**sf3a3 Splicing factor 3A subunit 3, Xenopus tropicalis [F7DSS2]**

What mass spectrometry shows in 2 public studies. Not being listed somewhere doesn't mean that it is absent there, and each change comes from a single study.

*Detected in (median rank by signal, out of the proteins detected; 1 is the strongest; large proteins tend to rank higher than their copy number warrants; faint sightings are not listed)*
toe tip with claw; #1300 of 2100 (1 study)
toe tip; #1400 of 2300 (1 study)
embryo; #1300 of 1900 (1 study)